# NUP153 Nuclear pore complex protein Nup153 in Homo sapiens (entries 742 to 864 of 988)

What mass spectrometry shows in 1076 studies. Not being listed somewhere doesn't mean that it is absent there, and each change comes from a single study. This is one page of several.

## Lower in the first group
imatinib-resistant ImR vs parental K562, both drug-free, in human K562 chronic myeloid leukemia cells and their imatinib-resistant derivative ImR: 1.4x (n=4)
LNCaP prostate cancer cells vs benign RWPE-1 cells, both in MEM, in human LNCaP prostate cancer cells vs human RWPE-1 benign prostate epithelial cells: 1.5x (n=3)
day 15 of differentiation vs day 0, wild type, in human LUHMES cells differentiated towards neurons in culture: 1.6x (n=3)
palbociclib (7 days) vs DMSO, in serum-containing medium, in human MDA-MB-231 breast cancer cells: 1.4x (n=2)
formalin-fixed paraffin-embedded vs fresh frozen preservation, in WHO grade I meningioma tumour tissue from patients: 2x (n=8)
day 10 vs day 1 of differentiation, with IGF1, in primary human myotubes differentiated in culture from skeletal muscle myoblasts in serum-free medium: 1.6x (n=4)
ONECUT2 induction with doxycycline vs uninduced, in human NCI-H510 small cell lung cancer cells with doxycycline-inducible ONECUT2: 1.5x (n=4)
day 21 neural stem cells vs day 0 iPSCs, in 3D neural stem cell spheroids derived from human SBAD2 iPSCs by neural induction vs human SBAD2 induced pluripotent stem cells: 1.6x (n=5)
wheldone (1 µM, 24 h) vs DMSO, in human OV231 ovarian cancer cells: 1.6x (n=3)
day 8 vs day 0 of neuronal induction, 2D culture, in human ReNcell neural stem cells differentiated into neurons: 1.4x (n=2)
day 18 vs day 0 of neuronal induction, 2D culture, in human ReNcell neural stem cells differentiated into neurons: 1.8x (n=2)
day 3 vs day 0 of neuronal induction, 3D culture, in human ReNcell neural stem cells differentiated into neurons: 1.4x (n=2)
day 8 vs day 0 of neuronal induction, 3D culture, in human ReNcell neural stem cells differentiated into neurons: 1.8x (n=2)
day 18 vs day 0 of neuronal induction, 3D culture, in human ReNcell neural stem cells differentiated into neurons: 2.6x (n=2)
palbociclib 6 days vs 2 days, in human RPE1 cells arrested in G1 with palbociclib: 1.4x (n=3)
differentiated vs undifferentiated, wild type, in human SH-SY5Y neuroblastoma cells: 1.8x (n=3)
FT671 vs DMSO, undifferentiated, in human SH-SY5Y neuroblastoma cells: 1.7x (n=3)
differentiation for 10 days vs undifferentiated, wild type, in human SH-SY5Y neuroblastoma cells: 1.7x (n=3)
etoposide-resistant WERI-ETOR vs parental WERI-RB1, in human WERI-RB1 retinoblastoma cells: 1.7x (n=5)
aging vs control, in human WI-38 fibroblast cells: 2x

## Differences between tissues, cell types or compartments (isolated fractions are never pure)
late vs early endosomes, infected without amphotericin B, in Homo sapiens A549 cells: 1.9x higher (n=3)
primary adipocytes vs stromal vascular fraction, in Homo sapiens: 2.4x lower (n=7)
nucleus vs cytosol, resting cells, in Homo sapiens CD4+ T cells: 4.4x higher (n=3)
isolated cerebral vessels vs bulk cortical tissue, in cortical brain tissue of healthy adult humans: 2.9x higher (n=4)
nucleus vs cytoplasm in mock-infected cells, in Homo sapiens cultured cells: 14x higher (n=4)
embryonic stem cells vs foreskin fibroblasts, in Homo sapiens: quantified only in hESCs (n=3)
fibroblasts vs embryonic stem cells, in Homo sapiens: 1.5x lower (n=3)
fibroblasts vs iPSCs, in Homo sapiens: 1.4x lower (n=3)
nuclear vs cytoplasmic fraction, mock-infected, in Homo sapiens foreskin fibroblasts: 35x higher (n=3)
nuclear fraction vs cytoplasmic fraction, in Homo sapiens HEK293F cells: 35x higher (n=4)
HepG2 cells vs PH5CH hepatocytes, in Homo sapiens: 1.8x lower (n=3)
HUVECs vs iPSCs, in Homo sapiens: 2.3x lower (n=3)
neurites vs somata, wild-type ZNF804A, in Homo sapiens iPSC-derived cortical neurons: 2.5x lower (n=5)
KURAMOCHI vs CAOV3 cells, in Homo sapiens: 1.7x higher (n=6)
liver sinusoidal endothelial cells vs hepatocytes, in Homo sapiens: 2.5x higher (n=3)
MCF-7 vs HEK293 cells, in Homo sapiens: 1.6x lower (n=3)
nucleus vs cytosol, in human neural stem cells: 2.5x higher (n=4)

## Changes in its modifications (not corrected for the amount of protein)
K1120 acetylation (P49790): KANSL2 knockout vs wild type, in human JJN3 multiple myeloma cells: 1.4x higher (n=4)
K15 acetylation (P49790): MS-275 (3 µM, 24 h) vs untreated, in human HAP1 cells: 1.6x higher (n=3)
K410 acetylation (P49790): MS-275 (3 µM, 24 h) vs untreated, in human HAP1 cells: 1.7x higher (n=3)
K677 acetylation (P49790): HDAC3 knockout with catalytically inactive HDAC3 vs wild type, in human HAP1 cells: 1.4x higher (n=3)
K702 acetylation (P49790): MS-275 (3 µM, 24 h) vs untreated, in human HAP1 cells: 1.4x higher (n=3)
K702 acetylation (P49790): HDAC3 knockout with catalytically inactive HDAC3 vs wild type, in human HAP1 cells: 1.6x higher (n=3)
K718 acetylation (P49790): HDAC3 knockout with catalytically inactive HDAC3 vs wild type, in human HAP1 cells: 1.9x higher (n=3)
S1461 phosphorylation (P49790): 30 min anti-IgM stimulation vs unstimulated, both with DMSO solvent, in human BL-2 Burkitt lymphoma cells: 1.4x lower (n=2)
S1463 phosphorylation (P49790): 30 min anti-IgM stimulation vs unstimulated, both with DMSO solvent, in human BL-2 Burkitt lymphoma cells: 4.2x lower (n=2)
S1463 phosphorylation (P49790): MRTX1257 (24 h) vs DMSO, in human MIA PaCa-2 pancreatic cancer cells: 1.6x lower (n=4)
S1463 phosphorylation (P49790): vvDD-IL2 vaccinia virus infection vs mock, in human PANC-1 pancreatic carcinoma cells: 2.1x lower (n=4)
S1463 phosphorylation (P49790): 4 days vs 0 min of differentiation, in human pluripotent stem cells differentiating into cerebral organoids: 1.6x lower (n=4)
S1463 phosphorylation (P49790): 8 days vs 0 min of differentiation, in human pluripotent stem cells differentiating into cerebral organoids: 1.6x lower (n=4)
S174 phosphorylation (P49790): DYRK1B-SFB overexpression (doxycycline, 36 h) vs DYRK1B control line, in human RPE1 epithelial cells: 2.4x lower (n=2)
S182 phosphorylation (P49790): cisplatin for 24 h vs untreated, V5 control cells, in human OVCAR5 ovarian cancer cells: 2.1x higher (n=4)
S192 phosphorylation (P49790): activation for 6 h vs unstimulated, in human Jurkat T cells: 1.9x lower (n=3)
S192 phosphorylation (P49790): activation for 18 h vs unstimulated, in human Jurkat T cells: 1.7x lower (n=3)
S192 phosphorylation (P49790): USP7 inhibitor (4 h) vs untreated, in human retinal pigment epithelial cells: 2x lower (n=2)
S192 phosphorylation (P49790): okadaic acid vs untreated, in human retinal pigment epithelial cells: 3x lower (n=3)
S192 phosphorylation (P49790): DYRK1B-SFB overexpression (doxycycline, 36 h) vs DYRK1B control line, in human RPE1 epithelial cells: 2.1x lower (n=2)
S209 phosphorylation (P49790): MRTX1257 (24 h) vs DMSO, in human NCI-H358 lung cancer cells: 1.3x lower (n=4)
S209 phosphorylation (P49790): DYRK1B-SFB overexpression (doxycycline, 36 h) vs DYRK1B control line, in human RPE1 epithelial cells: 1.7x lower (n=2)
S209 phosphorylation (P49790): SCF (30 min) vs untreated, in human skin-derived mast cells cultured from skin: 2.4x higher (n=3)
S209 phosphorylation (P49790): SCF (30 min) vs untreated, in human skin-derived mast cells cultured from foreskin tissue: 2.4x higher (n=3)
S217 phosphorylation (P49790): Salmonella infection (30 min) vs uninfected, in human HCT116 cells: 1.7x higher (n=3)
S217 phosphorylation (P49790): Salmonella infection (2 h) vs uninfected, in human HCT116 cells: 1.8x higher (n=3)
S217 phosphorylation (P49790): cisplatin for 24 h vs untreated, V5 control cells, in human OVCAR5 ovarian cancer cells: 3.1x lower (n=4)
S217 phosphorylation (P49790): cisplatin for 24 h vs untreated, V5-CT45 cells, in human OVCAR5 ovarian cancer cells: 2.7x lower (n=4)
S225 phosphorylation (P49790): carboplatin vs untreated, control siRNA, in human 59M ovarian cancer cells: 6.1x higher (n=4)
S257 phosphorylation (P49790): 30 min anti-IgM stimulation vs unstimulated, both with DMSO solvent, in human BL-2 Burkitt lymphoma cells: 2.1x lower (n=2)
S257 phosphorylation (P49790): Salmonella infection (30 min) vs uninfected, in human HCT116 cells: 1.7x lower (n=3)
S257 phosphorylation (P49790): MRTX1257 (24 h) vs DMSO, in human MIA PaCa-2 pancreatic cancer cells: 1.4x lower (n=4)
S257 phosphorylation (P49790): copanlisib plus subasumstat (24 h) vs vehicle control (24 h), in human pancreatic ductal adenocarcinoma cells: 1.9x higher (n=3)
S257 phosphorylation (P49790): kinase-dead DYRK1A(K188R)-SFB vs wild-type DYRK1A-SFB overexpression, in human RPE-1 retinal pigment epithelial cells: 1.4x lower (n=4)
S257 phosphorylation (P49790): MRTX1257 (72 h) vs DMSO, in human SW837 colorectal cancer cells: 1.7x lower (n=4)
S314 phosphorylation (P49790): 30 min anti-IgM stimulation vs unstimulated, both with DMSO solvent, in human BL-2 Burkitt lymphoma cells: 2.9x lower (n=2)
S319 phosphorylation (P49790): 30 min anti-IgM stimulation vs unstimulated, both with DMSO solvent, in human BL-2 Burkitt lymphoma cells: 1.4x lower (n=2)
S320 phosphorylation (P49790): vvDD-IL2 vaccinia virus infection vs mock, in human PANC-1 pancreatic carcinoma cells: 1.3x lower (n=4)
S320 phosphorylation (P49790): copanlisib plus subasumstat (24 h) vs vehicle control (24 h), in human pancreatic ductal adenocarcinoma cells: 1.8x higher (n=3)
S320 phosphorylation (P49790): USP7 inhibitor (2 h) vs untreated, in human retinal pigment epithelial cells: 1.3x higher (n=3)
S320 phosphorylation (P49790): USP7 inhibitor (4 h) vs untreated, in human retinal pigment epithelial cells: 1.7x higher (n=2)
S320 phosphorylation (P49790): 8 days vs 0 min of differentiation, in human pluripotent stem cells differentiating into cerebral organoids: 1.4x lower (n=4)
S330 phosphorylation (P49790): 10% serum (10 min) vs untreated, in human cardiac myocytes (HCM) in culture: 2.4x lower (n=4)
S330 phosphorylation (P49790): Salmonella infection (2 h) vs uninfected, in human HCT116 cells: 2.2x higher (n=3)
S330 phosphorylation (P49790): Salmonella infection for 2 h vs 30 min, in human HCT116 cells: 2.2x higher (n=3)
S330 phosphorylation (P49790): overnight delay vs direct processing, both snap-frozen, in mononuclear cells from acute myeloid leukemia patient blood, snap-frozen: 3.1x higher (n=2)
S330 phosphorylation (P49790): PIM3 overexpression vs control, in human liver cancer cells: 5.2x lower (n=3)
S330 phosphorylation (P49790): vvDD-IL2 vaccinia virus infection vs mock, in human PANC-1 pancreatic carcinoma cells: 2x higher (n=4)
S330 phosphorylation (P49790): copanlisib plus subasumstat (24 h) vs vehicle control (24 h), in human pancreatic ductal adenocarcinoma cells: 1.8x higher (n=3)
S330 phosphorylation (P49790): USP7 inhibitor (2 h) vs untreated, in human retinal pigment epithelial cells: 1.8x higher (n=3)
S330 phosphorylation (P49790): USP7 inhibitor (4 h) vs untreated, in human retinal pigment epithelial cells: 2.5x higher (n=2)
S330 phosphorylation (P49790): okadaic acid vs untreated, in human retinal pigment epithelial cells: 1.8x higher (n=3)
S333 phosphorylation (P49790): activation for 15 min vs unstimulated, in human Jurkat T cells: 4x higher (n=3)
S333 phosphorylation (P49790): activation for 6 h vs unstimulated, in human Jurkat T cells: 2.2x higher (n=3)
S333 phosphorylation (P49790): USP7 inhibitor (2 h) vs untreated, in human retinal pigment epithelial cells: 2.5x higher (n=3)
S333 phosphorylation (P49790): USP7 inhibitor (4 h) vs untreated, in human retinal pigment epithelial cells: 2.9x higher (n=2)
S333 phosphorylation (P49790): okadaic acid vs untreated, in human retinal pigment epithelial cells: 2x higher (n=3)
S334 phosphorylation (P49790): 30 min anti-IgM stimulation vs unstimulated, both with DMSO solvent, in human BL-2 Burkitt lymphoma cells: 1.4x higher (n=2)
S334 phosphorylation (P49790): activation for 15 min vs unstimulated, in human Jurkat T cells: 2.3x higher (n=3)
S334 phosphorylation (P49790): vvDD-IL2 vaccinia virus infection vs mock, in human PANC-1 pancreatic carcinoma cells: 1.7x higher (n=4)
S334 phosphorylation (P49790): USP7 inhibitor (2 h) vs untreated, in human retinal pigment epithelial cells: 1.7x higher (n=3)
S334 phosphorylation (P49790): USP7 inhibitor (4 h) vs untreated, in human retinal pigment epithelial cells: 1.9x higher (n=2)
S334 phosphorylation (P49790): okadaic acid vs untreated, in human retinal pigment epithelial cells: 1.4x higher (n=3)
S334 and/or S338 phosphorylation (P49790): cisplatin for 24 h vs untreated, V5-CT45 cells, in human OVCAR5 ovarian cancer cells: 5.1x higher (n=4)
S338 phosphorylation (P49790): 30 min anti-IgM stimulation vs unstimulated, both with DMSO solvent, in human BL-2 Burkitt lymphoma cells: 1.4x higher (n=2)
S338 phosphorylation (P49790): 10% serum (10 min) vs untreated, in human BT-474 cells: 2x higher (n=4)
S338 phosphorylation (P49790): 10% serum (10 min) vs untreated, in human cardiac myocytes (HCM) in culture: 2.5x higher (n=4)
S338 phosphorylation (P49790): 10% serum (10 min) vs untreated, in human DLD-1 cells: 3.1x higher (n=4)
S338 phosphorylation (P49790): Salmonella infection (30 min) vs uninfected, in human HCT116 cells: 3.9x higher (n=3)
S338 phosphorylation (P49790): Salmonella infection for 2 h vs 30 min, in human HCT116 cells: 3.1x lower (n=3)
S338 phosphorylation (P49790): activation for 15 min vs unstimulated, in human Jurkat T cells: 4.8x higher (n=3)
S338 phosphorylation (P49790): 10% serum (10 min) vs untreated, in human ML-1 cells: 1.5x higher (n=4)
S338 phosphorylation (P49790): vvDD-IL2 vaccinia virus infection vs mock, in human PANC-1 pancreatic carcinoma cells: 2x higher (n=4)
S338 phosphorylation (P49790): USP7 inhibitor (2 h) vs untreated, in human retinal pigment epithelial cells: 2x higher (n=3)
S338 phosphorylation (P49790): USP7 inhibitor (4 h) vs untreated, in human retinal pigment epithelial cells: 2.2x higher (n=2)
S338 phosphorylation (P49790): okadaic acid vs untreated, in human retinal pigment epithelial cells: 1.5x higher (n=3)
S338 phosphorylation (P49790): LY2874455 (100 nM) vs FGF1 (100 ng/ml), in human RMS559 rhabdomyosarcoma cells (FGFR4 V550L): 4.2x lower (n=3)
S338 phosphorylation (P49790): SCF (8 min) vs untreated, in human skin-derived mast cells cultured from skin: quantified only in SCF 8 min (n=3)
S338 phosphorylation (P49790): SCF (30 min) vs untreated, in human skin-derived mast cells cultured from skin: quantified only in SCF 30 min (n=3)
S338 phosphorylation (P49790): SCF (8 min) vs untreated, in human skin-derived mast cells cultured from foreskin tissue: quantified only in SCF 8 min (n=3)
S338 phosphorylation (P49790): SCF (30 min) vs untreated, in human skin-derived mast cells cultured from foreskin tissue: quantified only in SCF 30 min (n=3)
S343 phosphorylation (P49790): 10% serum (10 min) vs untreated, in human HaCaT cells: 3x higher (n=4)
S343 phosphorylation (P49790): activation for 6 h vs unstimulated, in human Jurkat T cells: 1.7x lower (n=3)
S343 phosphorylation (P49790): 10% serum (10 min) vs untreated, in human MIA PaCa-2 cells: 3.8x lower (n=4)
S343 phosphorylation (P49790): 8 days vs 0 min of differentiation, in human pluripotent stem cells differentiating into cerebral organoids: 1.8x lower (n=4)
S380 phosphorylation (P49790): SCF (8 min) vs untreated, in human skin-derived mast cells cultured from skin: 1.5x lower (n=3)